Equus caballus GNAI2 (Guanine nucleotide-binding protein G(i) subunit alpha-2)

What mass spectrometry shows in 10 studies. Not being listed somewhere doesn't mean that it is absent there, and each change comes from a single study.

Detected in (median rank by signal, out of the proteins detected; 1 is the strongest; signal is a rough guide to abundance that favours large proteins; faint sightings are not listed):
superficial digital flexor tendon  rank 200 of 4600 (1 study)
common digital extensor tendon  rank 220 of 3800 (1 study)
deep digital flexor tendon  rank 230 of 3900 (1 study)
articular cartilage  rank 280 of 3000 (1 study)
right atrium  rank 630 of 3900 (2 studies, 120 to 1100)
myofibroblasts  rank 590 of 3200 (1 study)
dental pulp  rank 330 of 880 (1 study)
seminal plasma  rank 320 of 550 (1 study)
left ventricle  rank 820 of 3600 (2 studies, 180 to 1500)
endometrium  rank 660 of 2000 (1 study)
synovial fluid  rank 390 of 670 (1 study)
left atrium  rank 900 of 3100 (3 studies, 99 to 1200)
right ventricle  rank 1300 of 4600 (1 study)